Title: Phenylacetyltaurine

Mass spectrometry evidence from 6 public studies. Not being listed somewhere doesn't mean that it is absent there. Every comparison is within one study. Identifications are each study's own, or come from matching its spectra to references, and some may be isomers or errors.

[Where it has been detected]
blood serum (Mus musculus); 3 studies
cecal contents (Mus musculus); 2 studies
cecum (Mus musculus with Escherichia coli); 1 study
stomach contents (Mus musculus); 1 study
proximal small intestine contents (Mus musculus); 1 study
mid small intestine contents (Mus musculus); 1 study
distal small intestine contents (Mus musculus); 1 study
colon contents (Mus musculus); 1 study

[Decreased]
STZ plus high-fat diet (STAM) vs control at 4 weeks of age [serum of male C57BL/6 STAM-model mice at 4 weeks of age]: 3.7-fold (n=5)